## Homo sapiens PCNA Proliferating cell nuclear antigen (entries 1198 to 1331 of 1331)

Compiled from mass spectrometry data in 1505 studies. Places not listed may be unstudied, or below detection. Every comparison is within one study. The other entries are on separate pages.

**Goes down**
- M1 macrophages vs monocytes — monocyte-derived myeloid cells from healthy human blood donors vs monocytes from healthy human blood donors — 2.6x (n=3)
- M2 macrophages vs monocytes — monocyte-derived myeloid cells from healthy human blood donors vs monocytes from healthy human blood donors — 3.7x (n=3)
- TGF-β1 (10 days) vs untreated — human MCF10A cells — 1.4x (n=2)
- PLXNB2 siRNA knockdown vs control siRNA, both as clusters — human MDA-MB-231 breast cancer cells — 1.8x (n=3)
- palbociclib (7 days) vs DMSO, in serum-containing medium — human MDA-MB-231 breast cancer cells — 2.8x (n=2)
- palbociclib (7 days) vs DMSO, serum-free medium for the last 24 h — human MDA-MB-231 breast cancer cells — 2.6x (n=3)
- palbociclib (7 days) vs DMSO — serum-free culture medium of human MDA-MB-231 breast cancer cells — 2.2x (n=3)
- CPYPP (10 µM, 24 h) vs untreated — human MDA-MB-435 cells — 2.3x (n=2)
- doxycycline-induced EWSR1-FLI1 knockdown vs untreated — human MHH-ES-1 Ewing sarcoma cells with doxycycline-inducible EWSR1-FLI1 shRNA — 2.6x (n=3)
- JPH203 vs untreated — human MIA PaCa-2 pancreatic cancer cells — 1.4x (n=3)
- 100 nM crenolanib vs DMSO control — human MOLM-14 acute myeloid leukemia cells — 1.4x (n=3)
- crenolanib plus HPI-1 combination vs DMSO control — human MOLM-14 acute myeloid leukemia cells — 1.8x (n=3)
- differentiation time point 10 vs time point 1 — human iPSC-derived patterned motor neurons — 3.3x (n=2)
- day 10 vs day 1 of differentiation, without IGF1 — primary human myotubes differentiated in culture from skeletal muscle myoblasts in serum-free medium — 2x (n=4)
- day 10 vs day 1 of differentiation, with IGF1 — primary human myotubes differentiated in culture from skeletal muscle myoblasts in serum-free medium — 2.2x (n=4)
- ALKAL2 with lorlatinib vs ALKAL2 alone, 24 h — human NB1 neuroblastoma cells — 1.5x (n=2)
- 3D neurosphere culture vs 2D monolayer culture — iPSC-derived neural stem cells from human donors — 2.3x (n=5)
- DOT1L inhibitor plus EZH2 inhibitor vs DMSO — human OCI-Ly18 diffuse large B cell lymphoma cells — 1.5x (n=4)
- BCL2 inhibitor (72 h) vs DMSO — human high-grade serous ovarian cancer cells — 1.9x (n=3)
- MEK inhibitor (72 h) vs DMSO — human high-grade serous ovarian cancer cells — 1.7x (n=3)
- vvDD-IL2 vaccinia virus infection vs mock — human PANC-1 pancreatic carcinoma cells — 1.3x (n=4)
- sotorasib (5 days) vs DMSO — human pancreatic ductal adenocarcinoma cells — 1.5x (n=3)
- day 59 duct-like organoids vs day 13 pancreatic progenitors — pancreatic cells differentiated in vitro from human embryonic stem cell line HUES8 — 2.2x (n=3)
- compound T (48 h) vs DMSO — human PC3 cells — 2.1x (n=3)
- day 3 vs day 0 of neuronal induction, 2D culture — human ReNcell neural stem cells differentiated into neurons — 3.4x (n=2)
- day 8 vs day 0 of neuronal induction, 2D culture — human ReNcell neural stem cells differentiated into neurons — 6.1x (n=2)
- day 18 vs day 0 of neuronal induction, 2D culture — human ReNcell neural stem cells differentiated into neurons — 4.4x (n=2)
- day 3 vs day 0 of neuronal induction, 3D culture — human ReNcell neural stem cells differentiated into neurons — 2.6x (n=2); this study has 2 more such comparisons
- palbociclib 6 days vs 2 days — human RPE1 cells arrested in G1 with palbociclib — 1.6x (n=3)
- FT671 vs DMSO, undifferentiated — human SH-SY5Y neuroblastoma cells — 1.7x (n=3)
- retinoic acid in 10% FBS for 6 days vs undifferentiated — human SH-SY5Y neuroblastoma cells — 1.9x (n=3)
- retinoic acid then retinoic acid plus TPA in 10% FBS for 6 days vs undifferentiated — human SH-SY5Y neuroblastoma cells — 3.1x (n=3)
- retinoic acid then retinoic acid plus TPA in 3% FBS for 6 days vs undifferentiated — human SH-SY5Y neuroblastoma cells — 1.7x (n=3)
- differentiation for 10 days vs undifferentiated, wild type — human SH-SY5Y neuroblastoma cells — 2.5x (n=3)
- hypoxia vs normoxia, both at pH 6.4 — human SW1222 colorectal cancer cells — 2.2x (n=3)
- acidic pH 6.4 vs pH 7.4, both in hypoxia — human SW1222 colorectal cancer cells — 1.7x (n=3)
- day 60 vs day 40 — intact dorsal forebrain-enriched telencephalic organoids grown from human H9 embryonic stem cells — 1.6x (n=3)
- day 90 vs day 60 — intact dorsal forebrain-enriched telencephalic organoids grown from human H9 embryonic stem cells — 1.5x (n=3)
- PMA (24 h) vs untreated, in CAPN2 knockout cells — human CAPN2-knockout THP-1 cells — 1.6x (n=4)
- OPE mixture 1:20,000 vs vehicle — human THP-1 macrophages — 1.7x (n=3)
- PMA-differentiated M0 macrophages vs undifferentiated THP-1 monocytes — PMA-differentiated human THP-1 macrophages vs human THP-1 cells — 5.5x (n=3)
- U266 EVs vs MM.1s EVs — extracellular vesicles from human U266 multiple myeloma cells vs extracellular vesicles from human MM.1s multiple myeloma cells — 3.6x (n=3)
- CPSF6 knockdown vs non-silencing control, both at 39 °C — human U-2 OS osteosarcoma cells — 1.5x (n=4)
- DON vs untreated — human U937 promonocytic cells — 1.3x (n=3)
- TBXT-inhibiting DARPin D4 vs control DARPin E3_5, both with non-targeting sgRNA — human UM-Chor1 chordoma cells expressing Cas9 — 2.7x (n=3)
- TBXT-inhibiting DARPin D4 vs control DARPin E3_5, both with IGFBP3 knockout — human UM-Chor1 chordoma cells expressing Cas9 — 2.3x (n=3)
- reconditioning with whole blood vs decellularized — tissue-engineered human veins — 1.5x (n=15)
- TA shRNA knockdown vs no knockdown, both with doxycycline for 9 days — human WaGa Merkel cell carcinoma cells — 3.8x (n=3)
- TA shRNA knockdown vs wild type (10 days) — human WaGa Merkel cell carcinoma cells — 3.9x (n=3)
- aging vs control — human WI-38 fibroblast cells — 4x

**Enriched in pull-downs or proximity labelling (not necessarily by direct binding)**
- GST-Spike tail (1237-1273) pull-down vs GST alone — glutathione-Sepharose pull-downs from human 293T cell lysate — quantified only in Full tail (n=3)
- V5-LAP3 pull-down vs V5-EGFP pull-down, both after IFNα — anti-V5 pull-downs from human A549 cells expressing doxycycline-induced V5-tagged proteins — quantified only in LAP3 IFN (n=3)
- RP11-433J24.5 microprotein pull-down vs FLAG control — anti-FLAG pull-downs from human cells expressing FLAG-tagged constructs — quantified only in RP11-433J24.5 bait (n=3)
- GFP-ERCC1 R156W pull-down vs GFP alone, untreated — anti-GFP pull-downs from human ERCC1-deficient cells expressing GFP constructs — 12x (n=4)
- GFP-ERCC1 R156W pull-down vs GFP alone, after UV — anti-GFP pull-downs from human ERCC1-deficient cells expressing GFP constructs — 6.9x (n=4)
- BirA*-GR pull-down vs BirA* alone, both with dexamethasone — BioID streptavidin pull-downs of BirA*-GR from human Flp-In T-REx 293 cells vs streptavidin pull-downs of BirA* control from human Flp-In T-REx 293 cells — 5x (n=2)
- BirA-ADAR1 p110 EAA mutant vs BirA-GFP, untreated — BioID proximity-labeling pull-downs from human Flp-In T-REx 293 cells — quantified only in p110 EAA untreated (n=3)
- BirA-ADAR1 p110 EAA mutant vs BirA-GFP, both interferon alpha 2a treated — BioID proximity-labeling pull-downs from human Flp-In T-REx 293 cells — quantified only in p110 EAA IFN (n=3)
- anti-FLAG (FLAG-TCF7L1) pull-down vs IgG control — chromatin immunoprecipitates from doxycycline-induced human H9-TCF7L1 embryonic stem cells — 5.9x (n=3)
- HUWE1 pull-down vs IgG control, parental cells — immunoprecipitates from parental human HCT116 cells — 3.6x (n=3)
- HUWE1 pull-down vs IgG control, HUWE1-WT cells — immunoprecipitates from human HCT116 cells with the wild-type HUWE1 cysteine re-introduced at the endogenous locus — 2.3x (n=3)
- EdU-biotin nascent DNA pull-down vs no biotin-azide control — nascent DNA iPOND pull-downs from human HCT116 cells — 9.4x (n=3)
- PP1alpha pull-down vs GFP alone — Strep-Tactin pull-downs from human HEK293 Flp-In T-REx cells stably expressing Strep-HA tagged bait proteins — 10x (n=3)
- One-STrEP-LGP2 pull-down vs One-STrEP-Cherry pull-down — Strep-tag pull-downs from human HEK293 cells — quantified only in LGP2 bait (n=3)
- non-hydrolyzable pS65-ubiquitin bait vs empty beads — affinity enrichments from human HEK293 cell extracts — quantified only in nh-pUb (n=3)
- FAME immunoprecipitation vs negative control immunoprecipitation — immunoprecipitates from human HEK293 cells expressing mouse FAME — 2.1x (n=6)
- full-length MAGOH pull-down vs anti-FLAG control — anti-FLAG pull-downs from human HEK-293 cells — 2.7x (n=3)
- MAGOH-Δ37 pull-down vs anti-FLAG control — anti-FLAG pull-downs from human HEK-293 cells — 2.3x (n=3)
- eGFP-FAN1 pull-down vs parental cells without GFP-FAN1 — GFP-Trap pull-downs from nuclear-enriched extracts of human HEK293 Flp-In T-REx cells — 5.2x (n=4)
- HA-CCDC127 pull-down vs mock, both in FAM136A knockout cells — anti-HA immunoprecipitates from human HEK293 Flp-In T-REx FAM136A knockout cells grown on glucose — 2.1x (n=4)
- ubiquitin pull-down vs empty beads — Strep-Tactin pull-downs from human HEK293T cell lysate — 1600x (n=3)
- ZBTB11-GFP pull-down vs GFP alone — anti-GFP chromatin pull-downs from human HEK293T cells with doxycycline-induced GFP-tagged protein — quantified only in ZBTB11-GFP (n=2)
- ZBTB7A-GFP pull-down vs GFP alone — anti-GFP chromatin pull-downs from human HEK293T cells with doxycycline-induced GFP-tagged protein — quantified only in ZBTB7A-GFP (n=2)
- GFP-TRIB2 pull-down vs GFP alone — anti-GFP pull-downs from human HEK293T cells transiently expressing GFP-fusion proteins — quantified only in TRIB2 (n=3)
- 3xFLAG-DIDO1 pull-down vs empty vector — anti-FLAG pull-downs from human HEK293T cells transiently transfected with 3xFLAG constructs — 2.2x (n=3)
- 3xFLAG-SidL-H571A pull-down vs 3xFLAG-GFP pull-down — anti-FLAG pull-downs from human HEK293T cells transfected with 3xFLAG-tagged constructs — quantified only in SidL-H571A bait (n=3)
- MCP-HSF1-BEL1 pull-down vs unfused MCP pull-down — anti-FLAG pull-downs from human HEK293T cells expressing dCas9 and a CXCR4-targeting gRNA — 2.2x (n=4)
- PRICKLE3 miniTurboID vs miniTurboID alone — streptavidin pull-downs of biotinylated proteins from human HEK293 T-REx cells expressing miniTurboID-V5 — 3.2x (n=5)
- anti-FUS IP vs anti-Flag control IP, FUS P525L mutant, arsenite-stressed — immunoprecipitates from human induced pluripotent stem cells — quantified only in P525L arsenite FUS IP (n=3)
- ARNTL pull-down vs IgG, cells in FBS — RIME pull-downs from human LNCaP prostate cancer cells — 2.1x (n=4)
- PPP4R3A-Venus vs Venus alone, V5 control cells, untreated — affinity purifications from human OVCAR5 cells — quantified only in V5 R3A (n=3)
- wild-type RAD18-TULIP2 vs DeltaGG RAD18-TULIP2, in BRCA1 knockout cells, after UV — Ni-NTA pull-downs of RAD18-TULIP2 ubiquitin conjugates from human RPE1 TP53-knockout cells — 83x (n=4)
- RNF4-TULIP2 pull-down vs RNF4-TULIP2-ΔGG pull-down — Ni-NTA pull-downs of RNF4-TULIP2 constructs from human U2OS cells — quantified only in RNF4-TULIP2 (n=2)
- EdU-labelled nascent chromatin capture vs no-EdU control — EdU-labelled nascent chromatin captured by iPOC from human U2OS cells — 4.2x (n=6)
- GFP-VPS4a pull-down vs GFP control pull-down — anti-GFP pull-downs from human U2OS cells — 3.6x (n=3)
- SUMO2/3 pull-down vs IgG control pull-down, vehicle-treated — RIME chromatin pull-downs from human VCaP cells — 12x (n=3)

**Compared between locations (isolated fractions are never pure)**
- embryonal carcinoma cells vs foreskin fibroblasts — Homo sapiens — 5.8x higher (n=3)
- late vs early endosomes, infected without amphotericin B — Homo sapiens A549 cells — 2.2x higher (n=3)
- immune-enriched vs tumor-enriched cellular neighborhood — archival FFPE triple-negative breast cancer tissue, laser-microdissected cellular neighborhoods — 1.8x lower (n=4)
- CAF secretome vs colorectal cancer cell secretome — Homo sapiens culture medium — 1.6x lower (n=9)
- DCX-YFP high vs DCX-YFP negative cells, time point 1 — FACS-sorted cells from human cerebral organoids carrying a DCX-YFP reporter — 2.6x lower (n=3)
- cortical plate vs ventricular zone — microdissected layers of human developing neocortex — 23x lower (n=4, technical repeats)
- supermeres vs extracellular vesicle pellet, 3D culture — conditioned medium of human DiFi colorectal cancer cells — 3.7x lower (n=3)
- embryonic stem cells vs foreskin fibroblasts — Homo sapiens — 2.9x higher (n=3)
- fibroblasts vs iPSCs — Homo sapiens — 1.6x lower (n=3)
- foreskin fibroblasts vs H9 embryonic stem cells — Homo sapiens — 1.7x lower (n=3)
- foreskin fibroblasts vs HS980 embryonic stem cells — Homo sapiens — 1.8x lower (n=3)
- nuclear vs cytoplasmic fraction, mock-infected — Homo sapiens foreskin fibroblasts — 1.5x higher (n=3)
- microsomes vs cell lysate — human HEK293T cells expressing cleavable epitope-tagged REEP5 — 1.6x lower (n=3)
- microsomes vs cell lysate — human HEK293T cells expressing cleavable epitope-tagged SEC61b — 1.7x lower (n=3)
- hepatic stellate cells vs hepatocytes — Homo sapiens — 7.9x higher (n=3)
- HepG2 cells vs PH5CH hepatocytes — Homo sapiens — 1.7x lower (n=3)
- HT-29 cells vs iPSCs — Homo sapiens — 1.5x higher (n=3)
- HUVECs vs iPSCs — Homo sapiens — 2.7x lower (n=3)
- 100,000 g pellet vs 10,000 g pellet — extracellular vesicles from conditioned medium of human Jurkat cells — 1.8x lower (n=3)
- KURAMOCHI vs CAOV3 cells — Homo sapiens — 2.5x lower (n=6)
- liver sinusoidal endothelial cells vs hepatocytes — Homo sapiens — 16x higher (n=3)
- low-density vs normal-density neutrophils, both from G-CSF-treated donors — Homo sapiens — 2.6x higher (n=6)
- low-density vs normal-density neutrophils, both after surgery — Homo sapiens — 6.5x higher (n=4)
- monocytes vs CD8+ T cells — Homo sapiens — 2.1x higher (n=4)
- nucleus vs whole cell input — human neural stem cells — 1.7x lower (n=4)
- nucleus vs cytosol — human neural stem cells — 1.8x lower (n=4)
- hSYN1::dTomato+ neurons vs SOX2::EGFP+ progenitors at day 40 — Homo sapiens — 5.6x lower (n=3)
- hSYN1::dTomato+ neurons vs SOX2::EGFP+ progenitors at day 60 — Homo sapiens — 4x lower (n=3)
- hSYN1::dTomato+ neurons vs SOX2::EGFP+ progenitors at day 90 — Homo sapiens — 3.6x lower (n=3)
- hSYN1::dTomato+ neurons vs SOX2::EGFP+ progenitors at day 120 — Homo sapiens — 3.1x lower (n=3)
- stroma vs tumor epithelium — Homo sapiens — 1.6x lower (n=15)
- regulatory T cells vs conventional CD4+ T cells — Homo sapiens — 1.6x higher (n=3)
- SCC-25 cells vs HSC-6 cells — Homo sapiens — 1.8x higher (n=3)
- skull vs vertebra — Homo sapiens — 1.8x lower (n=15)
- small extracellular vesicles vs cell lysate — human SW480 colorectal cancer cells — 4.2x lower (n=3)
- large extracellular vesicles vs cell lysate — human SW480 colorectal cancer cells — 3.8x lower (n=3)
- small membrane-bound remnants vs cell lysate — human SW480 colorectal cancer cells — 3x lower (n=3)
- small extracellular vesicles vs cell lysate — human SW620 colorectal cancer cells — 12x lower (n=3)
- large extracellular vesicles vs cell lysate — human SW620 colorectal cancer cells — 8x lower (n=3)
- small membrane-bound remnants vs cell lysate — human SW620 colorectal cancer cells — 5.6x lower (n=3)
- extruded nanovesicles vs whole cell lysate — Homo sapiens trophectoderm stem cells — 5.1x lower (n=5)
- extracellular vesicles vs whole cell lysate — Homo sapiens trophectoderm stem cells — 3.1x lower (n=6)
- U-937 cells vs Jurkat cells — Homo sapiens — 2.1x lower (n=3, technical repeats)

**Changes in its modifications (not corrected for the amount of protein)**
- K164 ubiquitination (GlyGly-Lys) (P12004): SARS-CoV-2 infection (24 h) vs mock — human A549-ACE2 cells — 2x higher (n=4)
- K164 ubiquitylation (GlyGly on lysine) (P12004): atrial fibrillation vs sinus rhythm — left atrial appendage tissue of patients undergoing cardiac valve surgery — 1.9x higher (n=3)
- K164 ubiquitination (diGly remnant on lysine) (P12004): CCNF knockout vs wild type — human SH-SY5Y cells — 2.3x lower (n=4)
- S261 phosphorylation (P12004): DYRK1A(WT)-SFB overexpression vs parental — human RPE-1 retinal pigment epithelial cells — 2.9x lower (n=4)
- S261 phosphorylation (P12004): kinase-dead DYRK1A(K188R)-SFB vs wild-type DYRK1A-SFB overexpression — human RPE-1 retinal pigment epithelial cells — 2.8x higher (n=4)